# Core histone macro-H2A (MACROH2A2), Bos taurus

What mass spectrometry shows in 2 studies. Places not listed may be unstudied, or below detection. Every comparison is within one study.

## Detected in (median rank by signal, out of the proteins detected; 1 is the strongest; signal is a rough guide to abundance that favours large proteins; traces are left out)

arcuate nucleus; #1000 of 4300 (1 study)

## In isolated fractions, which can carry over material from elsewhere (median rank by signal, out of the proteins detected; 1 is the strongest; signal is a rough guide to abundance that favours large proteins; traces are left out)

ovarian cortex, decellularized extracellular matrix; #280 of 1900 (1 study)

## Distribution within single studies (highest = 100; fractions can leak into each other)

ovarian cortex decellularized extracellular matrix 100, endometrium decellularized extracellular matrix 62, ovarian medulla decellularized extracellular matrix 40, oviduct decellularized extracellular matrix 28

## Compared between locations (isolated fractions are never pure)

ovarian cortex vs ovarian medulla, in Bos taurus decellularized extracellular matrix: 2.6-fold higher (n=10)